OsJ_30005 (Proteasome subunit beta) in Oryza sativa

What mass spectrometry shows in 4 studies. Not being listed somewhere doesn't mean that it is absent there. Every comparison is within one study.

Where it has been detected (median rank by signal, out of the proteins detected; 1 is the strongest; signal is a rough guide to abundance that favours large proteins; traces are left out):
- cultured cells	#400 of 1900 (1 study)
- seed	#710 of 6000 (1 study)
- leaf	#1900 of 7800 (3 studies, 600 to 2400)